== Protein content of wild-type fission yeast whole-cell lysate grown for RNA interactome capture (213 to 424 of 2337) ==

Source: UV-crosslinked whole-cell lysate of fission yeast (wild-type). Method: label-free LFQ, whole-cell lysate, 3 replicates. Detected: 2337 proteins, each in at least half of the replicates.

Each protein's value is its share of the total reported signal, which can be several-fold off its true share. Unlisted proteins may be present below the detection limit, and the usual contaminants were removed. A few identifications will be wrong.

- nip1 Eukaryotic translation initiation factor 3 subunit C	710 ppm
- let1 26S proteasome regulatory subunit 8 homolog	710 ppm
- SPAC26A3.11 Hydrolase C26A3.11	710 ppm
- hsp10 10 kDa heat shock protein, mitochondrial	710 ppm
- gus1 Probable glutamate--tRNA ligase, cytoplasmic	710 ppm
- ded1 ATP-dependent RNA helicase ded1	690 ppm
- atp7 ATP synthase subunit d, mitochondrial	690 ppm
- chc1 Probable clathrin heavy chain	690 ppm
- dfr1 Dihydrofolate reductase	690 ppm
- mrs1 Probable arginine--tRNA ligase, cytoplasmic	690 ppm
- qcr2 Cytochrome b-c1 complex subunit 2, mitochondrial	680 ppm
- scs2 Vesicle-associated membrane protein-associated protein scs2	680 ppm
- SPBC21B10.08c Uncharacterized protein C21B10.08c	670 ppm
- SPAC24H6.10c Putative phospho-2-dehydro-3-deoxyheptonate aldolase	670 ppm
- srp2 Pre-mRNA-splicing factor srp2	670 ppm
- argx Probable argininosuccinate lyase	660 ppm
- hsp9 Heat shock protein hsp9	660 ppm
- rpl6 Large ribosomal subunit protein eL6	660 ppm
- sgt2 Small glutamine-rich tetratricopeptide repeat-containing protein 2	660 ppm
- sce3 Probable RNA-binding protein sce3	650 ppm
- ths1 Threonine--tRNA ligase, cytoplasmic	650 ppm
- rps1901 Small ribosomal subunit protein eS19A	650 ppm
- tys1 Tyrosine--tRNA ligase, cytoplasmic	650 ppm
- SPAC17H9.14c Protein disulfide-isomerase C17H9.14c	650 ppm
- SPAC3A11.07 Probable NADH-ubiquinone oxidoreductase C3A11.07, mitochondrial	640 ppm
- rpl3601/rpl3602 Large ribosomal subunit protein eL36A	640 ppm
- rpl14 Large ribosomal subunit protein eL14	640 ppm
- rpl2501 Large ribosomal subunit protein uL23A	640 ppm
- spi1 GTP-binding nuclear protein spi1	640 ppm
- SPBC530.07c Uncharacterized protein C530.07c	640 ppm
- sbp1 Ran-specific GTPase-activating protein 1	630 ppm
- ade1 Bifunctional purine biosynthetic protein ADE1	630 ppm
- SPAC30C2.04 tRNA-aminoacylation cofactor arc1	630 ppm
- SPCC23B6.01c Oxysterol-binding protein homolog C23B6.01c	630 ppm
- nda2 Tubulin alpha-1 chain	620 ppm
- sib2 L-ornithine N(5)-monooxygenase	620 ppm
- rpl31 Large ribosomal subunit protein eL31	620 ppm
- cys11 Cysteine synthase 1	620 ppm
- SPAC57A7.12 Heat shock protein 70 homolog C57A7.12	620 ppm
- erg9 Squalene synthase	620 ppm
- rps1602/rps1601 Small ribosomal subunit protein uS9B	610 ppm
- SPBC725.01 Aspartate aminotransferase, mitochondrial	610 ppm
- rps13 Small ribosomal subunit protein uS15	610 ppm
- rps1402/rps1401 Small ribosomal subunit protein uS11B	610 ppm
- fkh1 Peptidyl-prolyl cis-trans isomerase	600 ppm
- rpl26 Large ribosomal subunit protein uL24	600 ppm
- rps1001 Small ribosomal subunit protein eS10A	600 ppm
- tom70 Probable mitochondrial import receptor subunit tom70	590 ppm
- fps1 Farnesyl pyrophosphate synthase	590 ppm
- tif51b Eukaryotic translation initiation factor 5A-2	590 ppm
- SPBC32F12.10 Phosphoglucomutase	590 ppm
- ala1 Alanine--tRNA ligase	580 ppm
- rpl1102/rpl1101 Large ribosomal subunit protein uL5B	580 ppm
- rpl22 Large ribosomal subunit protein eL22	580 ppm
- erg5 C-22 sterol desaturase ERG5	570 ppm
- rps2802/rps2801 Small ribosomal subunit protein eS28B	570 ppm
- arg5 Carbamoyl phosphate synthase arginine-specific small chain	570 ppm
- SPAC6G10.09 Probable mannosyl-oligosaccharide glucosidase	570 ppm
- met14 Adenylyl-sulfate kinase	560 ppm
- eif3m Eukaryotic translation initiation factor 3 subunit M	560 ppm
- fyu1 Probable UTP--glucose-1-phosphate uridylyltransferase	550 ppm
- lys2 Homoaconitase, mitochondrial	540 ppm
- suc22 Ribonucleoside-diphosphate reductase small chain	540 ppm
- cdc3 Profilin	540 ppm
- rpl1901 Large ribosomal subunit protein eL19A	530 ppm
- frs2 Phenylalanine--tRNA ligase alpha subunit	530 ppm
- aco2 Aconitase-ribosomal protein bL21m fusion protein	530 ppm
- rpl2002/rpl2001 Large ribosomal subunit protein eL20B	520 ppm
- rps2202/rps2201 Small ribosomal subunit protein uS8B	520 ppm
- cct8 Probable T-complex protein 1 subunit theta	520 ppm
- rps802/rps801 Small ribosomal subunit protein eS8B	520 ppm
- ptf1 Pdp3-interacting factor 1	520 ppm
- his2 Histidinol dehydrogenase	520 ppm
- SPAC13A11.05 Putative aminopeptidase C13A11.05	520 ppm
- gpx1 Glutathione peroxidase-like peroxiredoxin gpx1	520 ppm
- rpp201 Large ribosomal subunit protein P2A	520 ppm
- SPAC19G12.09 NAD/NADP-dependent indole-3-acetaldehyde reductase	510 ppm
- hob3 Protein hob3	510 ppm
- fma2 Methionine aminopeptidase 2	510 ppm
- rps901 Small ribosomal subunit protein uS4A	510 ppm
- SPAC6G10.04c Probable proteasome subunit alpha type-6	510 ppm
- cap1 Adenylyl cyclase-associated protein	500 ppm
- cct4 T-complex protein 1 subunit delta	500 ppm
- ape1 Aminopeptidase 1	500 ppm
- rps2302/rps23 Small ribosomal subunit protein uS12B	500 ppm
- rpn1 26S proteasome regulatory subunit rpn1	490 ppm
- SPAC25G10.01 Uncharacterized RNA-binding protein C25G10.01	490 ppm
- rps21 Small ribosomal subunit protein eS21	490 ppm
- kap123 Probable importin subunit beta-4	490 ppm
- int6 Eukaryotic translation initiation factor 3 subunit E	490 ppm
- cit1 Probable citrate synthase, mitochondrial	490 ppm
- rpl1001 Large ribosomal subunit protein uL16A	490 ppm
- SPAC26H5.09c Uncharacterized oxidoreductase C26H5.09c	490 ppm
- hom3 Aspartokinase	490 ppm
- SPAC1399.04c Uracil phosphoribosyltransferase 2	490 ppm
- ade7 Phosphoribosylaminoimidazole-succinocarboxamide synthase	490 ppm
- ilv1 Acetolactate synthase, mitochondrial	490 ppm
- SPAC24C9.08 Uncharacterized carboxypeptidase C24C9.08	490 ppm
- ptc3 Protein phosphatase 2C homolog 3	480 ppm
- mpg1 Mannose-1-phosphate guanyltransferase	480 ppm
- rpn502/rpn501 26S proteasome regulatory subunit rpn502	480 ppm
- sec13 Protein transport protein sec13	480 ppm
- SPAC8C9.04 Meiotically up-regulated protein C8C9.04	470 ppm
- vma4 V-type proton ATPase subunit E	470 ppm
- SPCC1223.14 Chorismate synthase	470 ppm
- cpy1 Carboxypeptidase Y	470 ppm
- hsp104 Heat shock protein 104	470 ppm
- pre6 Probable proteasome subunit alpha type-4	470 ppm
- mug64 Meiotically up-regulated gene 64 protein	470 ppm
- rpl301/rpl302 Large ribosomal subunit protein uL3A	460 ppm
- SPBC30D10.05c Uncharacterized oxidoreductase C30D10.05c	460 ppm
- mvd1 Diphosphomevalonate decarboxylase	460 ppm
- cct6 T-complex protein 1 subunit zeta	460 ppm
- rps2402 Small ribosomal subunit protein eS24B	460 ppm
- isp6 Sexual differentiation process putative subtilase-type proteinase isp6	460 ppm
- anc1 ADP,ATP carrier protein	460 ppm
- rpl1602 Large ribosomal subunit protein uL13A	460 ppm
- mas5 Mitochondrial protein import protein mas5	460 ppm
- SPBP8B7.05c Carbonic anhydrase	460 ppm
- frs1 Phenylalanine--tRNA ligase beta subunit	450 ppm
- cct3 T-complex protein 1 subunit gamma	450 ppm
- act2 Actin-related protein 3	450 ppm
- sec14 Sec14 cytosolic factor	450 ppm
- qcr6 Cytochrome b-c1 complex subunit 6	450 ppm
- trp1 Multifunctional tryptophan biosynthesis protein	440 ppm
- uge1 UDP-glucose 4-epimerase uge1	440 ppm
- ypt5 GTP-binding protein ypt5	440 ppm
- SPCC1620.06c Ribose-phosphate pyrophosphokinase 2	440 ppm
- ubp15 Ubiquitin carboxyl-terminal hydrolase 15	440 ppm
- SPAC1F7.09c Probable allantoicase	440 ppm
- SPAC977.14c/SPAC750.01 Putative aryl-alcohol dehydrogenase C977.14c	440 ppm
- crn1 Coronin-like protein crn1	440 ppm
- ura1 Multifunctional protein ura1	430 ppm
- ade3 Phosphoribosylformylglycinamidine synthase	430 ppm
- SPBC4.06 Probable acid phosphatase SPBC4.06	430 ppm
- SPAC31G5.05c Ribulose-phosphate 3-epimerase	430 ppm
- rpl3001 Large ribosomal subunit protein eL30A	420 ppm
- clc1 Clathrin light chain	420 ppm
- pgr1 Glutathione reductase	420 ppm
- rpl803/rpl802/rpl801 Large ribosomal subunit protein uL2C	420 ppm
- pdb1 Pyruvate dehydrogenase E1 component subunit beta, mitochondrial	420 ppm
- rpn6 Probable 26S proteasome regulatory subunit rpn6	410 ppm
- SPCC965.06 Putative voltage-gated potassium channel subunit beta	410 ppm
- cdb4 Curved DNA-binding protein	410 ppm
- vgl1 Vigilin 1	410 ppm
- SPBC646.16 Probable proteasome subunit alpha type-1	410 ppm
- pre3 Probable proteasome subunit beta type-1	410 ppm
- rpl3202 Large ribosomal subunit protein eL32A	400 ppm
- mlo3 mRNA export protein mlo3	400 ppm
- cct1 T-complex protein 1 subunit alpha	400 ppm
- sum1 Eukaryotic translation initiation factor 3 subunit I	400 ppm
- cda1 Putative polysaccharide deacetylase	400 ppm
- rpl2701 Large ribosomal subunit protein eL27A	390 ppm
- aro1 Pentafunctional AROM polypeptide	390 ppm
- rps101 Small ribosomal subunit protein eS1A	390 ppm
- SPCC1672.03c Probable guanine deaminase	390 ppm
- SPBC16A3.02c Zinc-type alcohol dehydrogenase-like protein C16A3.02c	390 ppm
- cam1 Calmodulin	390 ppm
- rps1002 Small ribosomal subunit protein eS10B	390 ppm
- tol1 3'(2'),5'-bisphosphate nucleotidase	390 ppm
- SPCC584.01c Probable sulfite reductase [NADPH] flavoprotein component	390 ppm
- alt1 Putative alanine aminotransferase	380 ppm
- sec21 Probable coatomer subunit gamma	380 ppm
- fum1 Fumarate hydratase, mitochondrial	380 ppm
- his4 Imidazole glycerol phosphate synthase hisHF	380 ppm
- mbf1 Multiprotein-bridging factor 1	380 ppm
- nop58 Nucleolar protein 58	370 ppm
- SPBC8E4.04 Uncharacterized oxidoreductase C8E4.04	370 ppm
- rib5 Riboflavin synthase	370 ppm
- cys2 Serine O-succinyltransferase	370 ppm
- rps27 Small ribosomal subunit protein eS27	370 ppm
- tcg1 Single-stranded TG1-3 DNA-binding protein	360 ppm
- tps1 Alpha,alpha-trehalose-phosphate synthase [UDP-forming]	360 ppm
- rpl15/rpl1502 Large ribosomal subunit protein eL15A	360 ppm
- atp4 ATP synthase subunit 4, mitochondrial	360 ppm
- ypt1 GTP-binding protein ypt1	360 ppm
- rpl2302/rpl2301 Large ribosomal subunit protein uL14B	360 ppm
- SPAC12G12.07c Uncharacterized protein C12G12.07c	360 ppm
- SPBC1703.13c Probable mitochondrial phosphate carrier protein	350 ppm
- SPCC16C4.10 Probable 6-phosphogluconolactonase	350 ppm
- gcv3 Putative glycine cleavage system H protein, mitochondrial	350 ppm
- rvb2 RuvB-like helicase 2	350 ppm
- rps602/rps601 Small ribosomal subunit protein eS6B	350 ppm
- SPAC24B11.05 Uncharacterized protein C24B11.05	340 ppm
- trp3 Probable anthranilate synthase component 1	340 ppm
- rpt1 26S proteasome regulatory subunit 7 homolog	340 ppm
- hts1 Histidine--tRNA ligase, mitochondrial	340 ppm
- SPAC1093.02 Probable pyridoxamine 5'-phosphate oxidase	340 ppm
- hem1 5-aminolevulinate synthase, mitochondrial	340 ppm
- rpn12 26S proteasome regulatory subunit rpn12	330 ppm
- rpl1802 Large ribosomal subunit protein eL18B	330 ppm
- rps29 Small ribosomal subunit protein uS14	330 ppm
- SPBC12C2.04 Uncharacterized protein C12C2.04	320 ppm
- SPAC644.05c Probable deoxyuridine 5'-triphosphate nucleotidohydrolase	320 ppm
- ypt3 GTP-binding protein ypt3	320 ppm
- shm2 Serine hydroxymethyltransferase, mitochondrial	320 ppm
- sup45 Eukaryotic peptide chain release factor subunit 1	320 ppm
- ost1 Dolichyl-diphosphooligosaccharide--protein glycosyltransferase subunit 1	320 ppm
- SPBC2D10.11c Putative nucleosome assembly protein C2D10.11C	320 ppm
- end4 Endocytosis protein end4	310 ppm
- SPAC22G7.01c Uncharacterized peptidase C22G7.01c	310 ppm
- rhp23 UV excision repair protein rhp23	310 ppm
- pam1 Probable proteasome subunit beta type-6	310 ppm
- mts2 26S proteasome regulatory subunit 4 homolog	310 ppm
- SPCC70.03c Probable proline dehydrogenase, mitochondrial	300 ppm
- SPAC56F8.03 Eukaryotic translation initiation factor 5B	300 ppm
- cdc22 Ribonucleoside-diphosphate reductase large chain	300 ppm
- vma6 V-type proton ATPase subunit d	300 ppm
- rpl702 Large ribosomal subunit protein uL30B	300 ppm
- rtn1 Reticulon-like protein 1	300 ppm
- mgl1 Putative monoglyceride lipase	300 ppm
- rpn2 26S proteasome regulatory subunit rpn2	300 ppm